# Col4a3bp (collagen, type IV, alpha 3 (Goodpasture antigen) binding protein), Rattus norvegicus

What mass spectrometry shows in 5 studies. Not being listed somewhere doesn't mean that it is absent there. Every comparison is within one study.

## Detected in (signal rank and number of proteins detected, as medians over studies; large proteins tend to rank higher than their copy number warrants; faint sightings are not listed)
cardiomyocytes	rank 1900 of 5500 (1 study)
heart	rank 3100 of 6700 (1 study)
right atrium	rank 2900 of 5700 (1 study)
left atrium	rank 3000 of 5600 (1 study)
right ventricle	rank 3500 of 5300 (1 study)
neurointermediate lobe of pituitary	rank 4200 of 7800 (1 study)
left ventricle	rank 3500 of 5400 (1 study)

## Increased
3 days of differentiation vs undifferentiated myoblasts, in membrane-enriched fraction of rat L6 myoblast cell line differentiated into myotubes: 1.5x (n=3)
7-day myotubes vs undifferentiated myoblasts, in membrane-enriched fraction of rat L6 myoblast cell line differentiated into myotubes: 2x (n=3)